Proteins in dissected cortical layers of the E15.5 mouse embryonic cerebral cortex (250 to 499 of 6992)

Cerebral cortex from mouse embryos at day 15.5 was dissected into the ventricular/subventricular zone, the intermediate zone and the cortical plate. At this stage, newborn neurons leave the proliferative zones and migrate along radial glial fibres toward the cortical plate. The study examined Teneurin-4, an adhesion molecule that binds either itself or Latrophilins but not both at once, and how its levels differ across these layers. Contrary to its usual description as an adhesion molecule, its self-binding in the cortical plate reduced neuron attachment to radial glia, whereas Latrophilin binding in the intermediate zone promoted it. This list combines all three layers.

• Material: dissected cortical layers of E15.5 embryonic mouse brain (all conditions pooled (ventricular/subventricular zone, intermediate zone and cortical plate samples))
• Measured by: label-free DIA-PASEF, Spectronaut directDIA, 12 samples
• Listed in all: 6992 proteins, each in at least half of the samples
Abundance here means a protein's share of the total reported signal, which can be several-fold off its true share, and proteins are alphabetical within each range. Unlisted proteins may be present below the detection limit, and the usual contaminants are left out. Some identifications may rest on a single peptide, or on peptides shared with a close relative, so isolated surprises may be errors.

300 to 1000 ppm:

| Symbol | Accession | Description |
| --- | --- | --- |
| Abca17 | E9PX95 | ATP-binding cassette sub-family A member 17 |
| Acly | Q3V117 | ATP-citrate synthase |
| Acp1 | Q9D358 | Low molecular weight phosphotyrosine protein phosphatase |
| Actr1a | P61164 | Alpha-centractin |
| Actr3 | Q99JY9 | Actin-related protein 3 |
| Adam7 | O35227 | Disintegrin and metalloproteinase domain-containing protein 7 |
| Adh5 | P28474 | Alcohol dehydrogenase class-3 |
| Adprs | Q8CG72 | ADP-ribosylhydrolase ARH3 |
| Ago2 | Q8CJG0 | Protein argonaute-2 |
| Ahcy | P50247 | Adenosylhomocysteinase |
| Ak2 | Q9WTP6 | Adenylate kinase 2, mitochondrial |
| Akr1b1 | P45376 | Aldo-keto reductase family 1 member B1 |
| Aldh2 | P47738 | Aldehyde dehydrogenase, mitochondrial |
| Aldoa | P05064 | Fructose-bisphosphate aldolase A |
| Anp32e | P97822 | Acidic leucine-rich nuclear phosphoprotein 32 family member E |
| Ap2b1 | Q9DBG3 | AP-2 complex subunit beta |
| Ap2m1 | P84091 | AP-2 complex subunit mu |
| Apex1 | P28352 | DNA repair nuclease/redox regulator APEX1 |
| Api5 | O35841 | Apoptosis inhibitor 5 |
| Aprt | P08030 | Adenine phosphoribosyltransferase |
| Arf4 | P61750 | ADP-ribosylation factor 4 |
| Arpc1a | Q9R0Q6 | Actin-related protein 2/3 complex subunit 1A |
| Arpc3 | Q9JM76 | Actin-related protein 2/3 complex subunit 3 |
| Arpc4 | P59999 | Actin-related protein 2/3 complex subunit 4 |
| Atic | Q9CWJ9 | Bifunctional purine biosynthesis protein ATIC |
| Atp2a2 | O55143 | Sarcoplasmic/endoplasmic reticulum calcium ATPase 2 |
| Atp5f1c | Q91VR2 | ATP synthase F(1) complex subunit gamma, mitochondrial |
| Atp5me | Q06185 | ATP synthase F(0) complex subunit e, mitochondrial |
| Atp5mg | Q9CPQ8 | ATP synthase F(0) complex subunit g, mitochondrial |
| Atp5pb | Q9CQQ7 | ATP synthase peripheral stalk subunit b, mitochondrial |
| Atp5pd | Q9DCX2 | ATP synthase peripheral stalk subunit d, mitochondrial |
| Atpif1 | E9PV44 | ATP synthase F1 subunit epsilon |
| Banf1 | O54962 | Barrier-to-autointegration factor |
| Bdh1 | Q80XN0 | D-beta-hydroxybutyrate dehydrogenase, mitochondrial |
| Bub3 | Q9WVA3 | Mitotic checkpoint protein BUB3 |
| Bzw2 | Q91VK1 | eIF5-mimic protein 1 |
| Cacybp | Q9CXW3 | Calcyclin-binding protein |
| Calu | O35887 | Calumenin |
| Cand1 | Q6ZQ38 | Cullin-associated NEDD8-dissociated protein 1 |
| Canx | P35564 | Calnexin |
| Caprin1 | Q60865 | Caprin-1 |
| Capzb | P47757 | F-actin-capping protein subunit beta |
| Casp3 | P70677 | Caspase-3 |
| Cbr1 | P48758 | Carbonyl reductase [NADPH] 1 |
| Clic1 | Q9Z1Q5 | Chloride intracellular channel protein 1 |
| Clta | O08585 | Clathrin light chain A |
| Cmpk1 | Q9DBP5 | UMP-CMP kinase |
| Copa | Q8CIE6 | Coatomer subunit alpha |
| Cops2 | P61202 | COP9 signalosome complex subunit 2 |
| Cops5 | O35864 | COP9 signalosome complex subunit 5 |
| Coro1c | Q9WUM4 | Coronin-1C |
| Cox7a2 | P48771 | Cytochrome c oxidase subunit 7A2, mitochondrial |
| Cox7c | P17665 | Cytochrome c oxidase subunit 7C, mitochondrial |
| Cse1l | Q9ERK4 | Exportin-2 |
| Csl | Q80X68 | Citrate synthase |
| Ctbp1 | O88712 | C-terminal-binding protein 1 |
| Ctnna1 | P26231 | Catenin alpha-1 |
| Ctnnb1 | Q02248 | Catenin beta-1 |
| Cttn | Q60598 | Src substrate cortactin |
| Cxadr | P97792 | Coxsackievirus and adenovirus receptor homolog |
| Cyb5r3 | Q9DCN2 | NADH-cytochrome b5 reductase 3 |
| Cycs | P62897 | Cytochrome c, somatic |
| Dars1 | Q922B2 | Aspartate--tRNA ligase, cytoplasmic |
| Dclk1 | Q9JLM8 | Serine/threonine-protein kinase DCLK1 |
| Dctn2 | Q99KJ8 | Dynactin subunit 2 |
| Ddah1 | Q9CWS0 | N(G),N(G)-dimethylarginine dimethylaminohydrolase 1 |
| Ddost | O54734 | Dolichyl-diphosphooligosaccharide--protein glycosyltransferase 48 kDa subunit |
| Ddx1 | Q91VR5 | ATP-dependent RNA helicase DDX1 |
| Ddx17 | Q501J6 | Probable ATP-dependent RNA helicase DDX17 |
| Ddx3x | Q62167 | ATP-dependent RNA helicase DDX3X |
| Ddx6 | P54823 | Probable ATP-dependent RNA helicase DDX6 |
| Dld | O08749 | Dihydrolipoyl dehydrogenase, mitochondrial |
| Dlst | Q9D2G2 | Dihydrolipoyllysine-residue succinyltransferase component of 2-oxoglutarate dehydrogenase complex, mitochondrial |
| Eif2s1 | Q6ZWX6 | Eukaryotic translation initiation factor 2 subunit 1 |
| Eif3a | P23116 | Eukaryotic translation initiation factor 3 subunit A |
| Eif3h | Q91WK2 | Eukaryotic translation initiation factor 3 subunit H |
| Eif4b | Q8BGD9 | Eukaryotic translation initiation factor 4B |
| Eif4h | Q9WUK2 | Eukaryotic translation initiation factor 4H |
| Elob | P62869 | Elongin-B |
| Erh | P84089 | Enhancer of rudimentary homolog |
| Ermp1 | Q3UVK0 | Endoplasmic reticulum metallopeptidase 1 |
| Esd | Q9R0P3 | S-formylglutathione hydrolase |
| Ewsr1 | Q61545 | RNA-binding protein EWS |
| Fasn | P19096 | Fatty acid synthase |
| Fbl | P35550 | rRNA 2'-O-methyltransferase fibrillarin |
| Fkbp4 | P30416 | Peptidyl-prolyl cis-trans isomerase FKBP4 |
| Flna | Q8BTM8 | Filamin-A |
| G3bp1 | P97855 | Ras GTPase-activating protein-binding protein 1 |
| G3bp2 | P97379 | Ras GTPase-activating protein-binding protein 2 |
| Ganab | Q8BHN3 | Neutral alpha-glucosidase AB |
| Gars1 | Q9CZD3 | Glycine--tRNA ligase |
| Gdi1 | P50396 | Rab GDP dissociation inhibitor alpha |
| Gdpd1 | Q9CRY7 | Lysophospholipase D GDPD1 |
| Glrx3 | Q9CQM9 | Glutaredoxin-3 |
| Gnai2 | P08752 | Guanine nucleotide-binding protein G(i) subunit alpha-2 |
| Gnaq | P21279 | Guanine nucleotide-binding protein G(q) subunit alpha |
| Gtf2a1l | Q8R4I4 | TFIIA-alpha and beta-like factor |
| Gtf2i | Q3UHU8 | General transcription factor II-I |
| Gtf3c4 | Q8BMQ2 | General transcription factor 3C polypeptide 4 |
| H1-1 | P43275 | Histone H1.1 |
| H1-2 | P15864 | Histone H1.2 |
| H2az1/H2az2 | P0C0S6 | Histone H2A.Z |
| Hars1 | Q61035 | Histidine--tRNA ligase, cytoplasmic |
| Hdgf | P51859 | Hepatoma-derived growth factor |
| Hnrnpc | Q9Z204 | Heterogeneous nuclear ribonucleoproteins C1/C2 |
| Hnrnph3 | D3YWT1 | Heterogeneous nuclear ribonucleoprotein H3 |
| Hnrnpm | Q9D0E1 | Heterogeneous nuclear ribonucleoprotein M |
| Hsd17b10 | Q99N15 | 17beta-hydroxysteroid dehydrogenase type 10/short chain L-3-hydroxyacyl-CoA dehydrogenase |
| Hsd17b4 | P51660 | Peroxisomal multifunctional enzyme type 2 |
| Hspa4 | Q61316 | Heat shock 70 kDa protein 4 |
| Idh2 | P54071 | Isocitrate dehydrogenase [NADP], mitochondrial |
| Idh3a | Q9D6R2 | Isocitrate dehydrogenase [NAD] subunit alpha, mitochondrial |
| Impa1 | Q924B0 | Inositol-1-monophosphatase |
| Ipo5 | Q8BKC5 | Importin-5 |
| Khdrbs1 | Q60749 | KH domain-containing, RNA-binding, signal transduction-associated protein 1 |
| Khdrbs3 | Q9R226 | KH domain-containing, RNA-binding, signal transduction-associated protein 3 |
| Kpnb1 | P70168 | Importin subunit beta-1 |
| L1cam | A2AFG8 | Neural cell adhesion molecule L1 |
| Lmnb2 | P21619 | Lamin-B2 |
| Lrrc47 | Q505F5 | Leucine-rich repeat-containing protein 47 |
| Lsm3 | P62311 | U6 snRNA-associated Sm-like protein LSm3 |
| Mapk1 | P63085 | Mitogen-activated protein kinase 1 |
| Matr3 | Q8K310 | Matrin-3 |
| Mcm3 | P25206 | DNA replication licensing factor MCM3 |
| Mtatp8 | P03930 | ATP synthase F(0) complex subunit 8 |
| Mtm1 | Q9Z2C5 | Myotubularin |
| Myg1 | Q9JK81 | MYG1 exonuclease |
| Myl6 | Q60605 | Myosin light polypeptide 6 |
| Naca | P70670 | Nascent polypeptide-associated complex subunit alpha, muscle-specific form |
| Nap1l4 | Q78ZA7 | Nucleosome assembly protein 1-like 4 |
| Ncl | P09405 | Nucleolin |
| Nedd4l | A0A494B953 | HECT-type E3 ubiquitin transferase |
| Nipsnap1 | O55125 | Protein NipSnap homolog 1 |
| Nme2 | Q01768 | Nucleoside diphosphate kinase B |
| Nmral1 | Q8K2T1 | NmrA-like family domain-containing protein 1 |
| Nras | P08556 | GTPase NRas |
| Nsfl1c | Q9CZ44 | NSFL1 cofactor p47 |
| Nudc | O35685 | Nuclear migration protein nudC |
| Nudt21 | Q9CQF3 | Cleavage and polyadenylation specificity factor subunit 5 |
| Nup93 | Q8BJ71 | Nuclear pore complex protein Nup93 |
| Nutf2 | P61971 | Nuclear transport factor 2 |
| Oga | Q9EQQ9 | Protein O-GlcNAcase |
| Pa2g4 | P50580 | Proliferation-associated protein 2G4 |
| Pabpc1 | P29341 | Polyadenylate-binding protein 1 |
| Paics | Q9DCL9 | Bifunctional phosphoribosylaminoimidazole carboxylase/phosphoribosylaminoimidazole succinocarboxamide synthetase |
| Pak2 | Q8CIN4 | Serine/threonine-protein kinase PAK 2 |
| Pcna | P17918 | Proliferating cell nuclear antigen |
| Pdha1 | P35486 | Pyruvate dehydrogenase E1 component subunit alpha, somatic form, mitochondrial |
| Pdia4 | P08003 | Protein disulfide-isomerase A4 |
| Pfdn2 | O70591 | Prefoldin subunit 2 |
| Pgd | Q9DCD0 | 6-phosphogluconate dehydrogenase, decarboxylating |
| Pgls | Q9CQ60 | 6-phosphogluconolactonase |
| Pgrmc2 | Q80UU9 | Membrane-associated progesterone receptor component 2 |
| Ppa1 | Q9D819 | Inorganic pyrophosphatase |
| Ppid | Q9CR16 | Peptidyl-prolyl cis-trans isomerase D |
| Ppp1cc | P63087 | Serine/threonine-protein phosphatase PP1-gamma catalytic subunit |
| Ppp2r1a | Q76MZ3 | Serine/threonine-protein phosphatase 2A 65 kDa regulatory subunit A alpha isoform |
| Prep | Q9QUR6 | Prolyl endopeptidase |
| Prkcsh | O08795 | Glucosidase 2 subunit beta |
| Prmt5 | A0A0R4J049 | Protein arginine N-methyltransferase 5 |
| Psat1 | Q99K85 | Phosphoserine aminotransferase |
| Psma2 | P49722 | Proteasome subunit alpha type-2 |
| Psma3 | O70435 | Proteasome subunit alpha type-3 |
| Psma4 | Q9R1P0 | Proteasome subunit alpha type-4 |
| Psma5 | Q9Z2U1 | Proteasome subunit alpha type-5 |
| Psmb1 | O09061 | Proteasome subunit beta type-1 |
| Psmb2 | Q9R1P3 | Proteasome subunit beta type-2 |
| Psmb6 | Q60692 | Proteasome subunit beta type-6 |
| Psmb7 | P70195 | Proteasome subunit beta type-7 |
| Psmc2 | P46471 | 26S proteasome regulatory subunit 7 |
| Psmc3 | O88685 | 26S proteasome regulatory subunit 6A |
| Psmc6 | P62334 | 26S proteasome regulatory subunit 10B |
| Psmd11 | Q8BG32 | 26S proteasome non-ATPase regulatory subunit 11 |
| Psmd13 | Q9WVJ2 | 26S proteasome non-ATPase regulatory subunit 13 |
| Psme1 | P97371 | Proteasome activator complex subunit 1 |
| Ptbp2 | Q91Z31 | Polypyrimidine tract-binding protein 2 |
| Ptges3 | Q9R0Q7 | Prostaglandin E synthase 3 |
| Ptms | Q9D0J8 | Parathymosin |
| Rab10 | P61027 | Ras-related protein Rab-10 |
| Rab6a | P35279 | Ras-related protein Rab-6A |
| Rab7a | P51150 | Ras-related protein Rab-7a |
| Ranbp1 | P34022 | Ran-specific GTPase-activating protein |
| Rap1a | P62835 | Ras-related protein Rap-1A |
| Rbbp4 | Q60972 | Histone-binding protein RBBP4 |
| Rbm39 | Q8VH51 | RNA-binding protein 39 |
| Rhoa | Q9QUI0 | Transforming protein RhoA |
| Rpl10a | P53026 | Large ribosomal subunit protein uL1 |
| Rpl11 | Q9CXW4 | Large ribosomal subunit protein uL5 |
| Rpl12 | P35979 | Large ribosomal subunit protein uL11 |
| Rpl13 | P47963 | Large ribosomal subunit protein eL13 |
| Rpl13a | P19253 | Large ribosomal subunit protein uL13 |
| Rpl15 | Q9CZM2 | Large ribosomal subunit protein eL15 |
| Rpl23 | P62830 | Large ribosomal subunit protein uL14 |
| Rpl24 | Q8BP67 | Large ribosomal subunit protein eL24 |
| Rpl26 | P61255 | Large ribosomal subunit protein uL24 |
| Rpl27 | P61358 | Large ribosomal subunit protein eL27 |
| Rpl38 | Q9JJI8 | Large ribosomal subunit protein eL38 |
| Rpl5 | P47962 | Large ribosomal subunit protein uL18 |
| Rpl7 | P14148 | Large ribosomal subunit protein uL30 |
| Rplp0 | P14869 | Large ribosomal subunit protein uL10 |
| Rpn1 | Q91YQ5 | Dolichyl-diphosphooligosaccharide--protein glycosyltransferase subunit 1 |
| Rps10 | P63325 | Small ribosomal subunit protein eS10 |
| Rps11 | P62281 | Small ribosomal subunit protein uS17 |
| Rps12 | P63323 | Small ribosomal subunit protein eS12 |
| Rps15a | P62245 | Small ribosomal subunit protein uS8 |
| Rps18 | P62270 | Small ribosomal subunit protein uS13 |
| Rps20 | P60867 | Small ribosomal subunit protein uS10 |
| Rps21 | Q9CQR2 | Small ribosomal subunit protein eS21 |
| Rps26 | P62855 | Small ribosomal subunit protein eS26 |
| Rps3a | P97351 | Small ribosomal subunit protein eS1 |
| Rps5 | P97461 | Small ribosomal subunit protein uS7 |
| Rtn3 | Q9ES97 | Reticulon-3 |
| Rtn4 | Q99P72 | Reticulon-4 |
| Rufy3 | Q9D394 | Protein RUFY3 |
| Ruvbl1 | P60122 | RuvB-like 1 |
| Sdhb | Q9CQA3 | Succinate dehydrogenase [ubiquinone] iron-sulfur subunit, mitochondrial |
| Septin7 | O55131 | Septin-7 |
| Sf3b2 | Q3UJB0 | Splicing factor 3B subunit 2 |
| Shmt2 | Q9CZN7 | Serine hydroxymethyltransferase, mitochondrial |
| Slc25a3 | Q8VEM8 | Solute carrier family 25 member 3 |
| Snrpa | Q62189 | U1 small nuclear ribonucleoprotein A |
| Snrpb | P27048 | Small nuclear ribonucleoprotein-associated protein B |
| Snu13 | Q9D0T1 | NHP2-like protein 1 |
| Srm | Q64674 | Spermidine synthase |
| Srsf7 | Q8BL97 | Serine/arginine-rich splicing factor 7 |
| St13 | Q99L47 | Hsc70-interacting protein |
| Stk4 | Q9JI11 | Serine/threonine-protein kinase 4 |
| Taco1 | Q8K0Z7 | Translational activator of cytochrome c oxidase 1 |
| Tagln3 | Q9R1Q8 | Transgelin-3 |
| Taldo1 | Q93092 | Transaldolase |
| Tecr | Q9CY27 | Very-long-chain enoyl-CoA reductase |
| Timm13 | P62075 | Mitochondrial import inner membrane translocase subunit Tim13 |
| Tpm1 | E9Q456 | Tropomyosin alpha-1 chain |
| Tpt1 | P63028 | Translationally-controlled tumor protein |
| Tufm | Q8BFR5 | Elongation factor Tu, mitochondrial |
| Txnl1 | Q8CDN6 | Thioredoxin-like protein 1 |
| Txnrd1 | Q9JMH6 | Thioredoxin reductase 1, cytoplasmic |
| U2af2 | P26369 | Splicing factor U2AF 65 kDa subunit |
| Ube2i | P63280 | SUMO-conjugating enzyme UBC9 |
| Ube2l3 | P68037 | Ubiquitin-conjugating enzyme E2 L3 |
| Ube2o | Q6ZPJ3 | (E3-independent) E2 ubiquitin-conjugating enzyme UBE2O |
| Upf2 | A2AT37 | Regulator of nonsense transcripts 2 |
| Uqcrc1 | Q9CZ13 | Cytochrome b-c1 complex subunit 1, mitochondrial |
| Uqcrc2 | Q9DB77 | Cytochrome b-c1 complex subunit 2, mitochondrial |
| Uqcrq | Q9CQ69 | Cytochrome b-c1 complex subunit 8 |
| Usp5 | Q3U4W8 | Ubiquitin carboxyl-terminal hydrolase |
| Vapa | Q9WV55 | Vesicle-associated membrane protein-associated protein A |
| Vdac2 | Q60930 | Non-selective voltage-gated ion channel VDAC2 |
| Vma21 | Q78T54 | Vacuolar ATPase assembly integral membrane protein Vma21 |
| Ywhah | P68510 | 14-3-3 protein eta |